Isocaproylglycine

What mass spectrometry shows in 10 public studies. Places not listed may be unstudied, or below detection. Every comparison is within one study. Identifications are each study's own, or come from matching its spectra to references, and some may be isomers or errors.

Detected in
blood plasma (Mus musculus)  3 studies
blood serum (Mus musculus)  3 studies
urine (Homo sapiens)  2 studies
urine (Mus musculus)  1 study
urine (Mus musculus with Clostridium sporogenes)  1 study
blood plasma (Mus musculus with Plasmodium chabaudi)  1 study
heart (Mus musculus)  1 study

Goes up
MCAD-/- vs MCAD+/+, both colonized with Clostridium sporogenes [urine of gnotobiotic mice]: 12-fold (n=11)
MCAD-/- vs MCAD+/+, both germ-free [urine of gnotobiotic mice]: 10-fold (n=14)

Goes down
db/db diabetic vs db/m control, both at daytime (ZT5) [EDTA blood plasma of 10-month-old male db/db mice vs EDTA blood plasma of 10-month-old male db/m mice]: 4.5-fold (n=4)